**Zinc finger CCCH domain-containing protein 32 (At2g47850), Arabidopsis thaliana**

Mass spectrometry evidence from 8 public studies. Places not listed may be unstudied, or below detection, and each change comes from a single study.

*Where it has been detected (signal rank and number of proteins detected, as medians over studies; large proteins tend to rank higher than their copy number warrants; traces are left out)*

* seed	no. 1900 of 7800 (1 study)
* seedling	no. 3500 of 6300 (3 studies, 2000 to 3800)
* whole plant	no. 5300 of 10000 (1 study)

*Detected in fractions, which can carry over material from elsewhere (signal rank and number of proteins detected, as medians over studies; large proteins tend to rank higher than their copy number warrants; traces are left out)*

* seed, polysomes	no. 1500 of 5300 (1 study)

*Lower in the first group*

* light-grown vs dark-grown, in Arabidopsis thaliana cell suspension cultures: quantified only in dark (n=4)

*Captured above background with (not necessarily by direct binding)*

* SPL-GFP anti-GFP pull-down vs input, in anti-GFP pull-downs from nuclear extracts of induced inflorescences of Arabidopsis thaliana pSPL:SPL-GFP pAP1:AP1-GR ap1 cal plants at 9 days after induction vs nuclear extracts of induced inflorescences of Arabidopsis thaliana pSPL:SPL-GFP pAP1:AP1-GR ap1 cal plants at 9 days after induction: 4.5-fold (n=4)